## Anionic metabolites in lower small intestine contents of untreated C57BL/6 mice

Contents of the lower small intestine were collected from untreated, conventionally raised C57BL/6 mice on standard chow. Gut contents are a mixture of host secretions, resident bacteria and their products, and diet-derived compounds. This page covers the negatively charged small molecules.

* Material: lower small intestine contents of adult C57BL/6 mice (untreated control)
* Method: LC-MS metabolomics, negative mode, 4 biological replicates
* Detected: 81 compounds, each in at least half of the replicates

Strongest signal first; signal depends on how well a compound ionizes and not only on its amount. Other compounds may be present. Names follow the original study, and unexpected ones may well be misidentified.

Taurocholic acid; Succinic acid; Lactic acid; Gluconic acid; Cholic acid; Citric acid; Malic acid; S-Sulfocysteine: found in 3 of 4; Uric acid; Glyceric acid; N-Acetylneuraminic acid; Glucuronic acid; Malonic acid; Quinic acid; Threonic acid; Glycolic acid; Glucaric acid; 2-Hydroxyglutaric acid; 5-Oxoproline; 3-Ureidopropionic acid; Isocitric acid; NAD+: found in 3 of 4; Orotic acid; Shikimic acid; Isethionic acid; Pyruvic acid: found in 3 of 4; 3-Hydroxybutyric acid; N-Acetylmethionine; Allantoic acid: found in 3 of 4; N-Acetylglutamic acid.
Mucic acid; Glycerol 3-phosphate; Nicotinic acid; Hippuric acid: found in 3 of 4; Indoxyl sulfate; Glucose 6-phosphate; trans-Aconitic acid: found in 2 of 4; Glutaric acid; Glycocholic acid; Fumaric acid: found in 3 of 4; Phosphoethanolamine: found in 3 of 4; Cysteine sulfinic acid; Pantothenic acid; Methyl sulfate; AMP; UDP-glucose: found in 3 of 4; UDP-N-acetylglucosamine: found in 3 of 4; UMP; 2-Hydroxy-4-methylpentanoic acid; N-Acetylaspartic acid; N-Acetylglucosamine 6-phosphate; cis-Aconitic acid; Cysteic acid: found in 3 of 4; dTMP; dCMP; N-Formylmethionine; N-Acetylglucosamine 1-phosphate; 3-Hydroxy-3-methylglutaric acid; Carbamoylaspartic acid: found in 2 of 4; ADP.
N-Acetylleucine; Lauric acid: found in 3 of 4; 4-Acetylbutyric acid; Nonanoic acid; Xanthurenic acid: found in 3 of 4; dAMP: found in 3 of 4; Quinolinic acid; 2-Oxoadipic acid: found in 2 of 4; 4-Methyl-2-oxopentanoic acid; Citramalic acid: found in 3 of 4; 4-Pyridoxic acid; 3-Phosphoglyceric acid: found in 3 of 4; CMP: found in 2 of 4; N-Carbamoylglutamic acid: found in 2 of 4; 2-Hydroxybutyric acid: found in 2 of 4; UDP: found in 2 of 4; ATP: found in 2 of 4; Itaconic acid; Azelaic acid; Fructose 6-phosphate: found in 2 of 4; Acetyl-CoA: found in 2 of 4.

Taurocholic acid, a taurine-conjugated bile acid secreted by the liver, leads the list, which fits the lower small intestine where conjugated bile acids are abundant. Succinic and lactic acid, typical bacterial fermentation products, follow. Plant-derived acids such as quinic and shikimic acid come from the chow.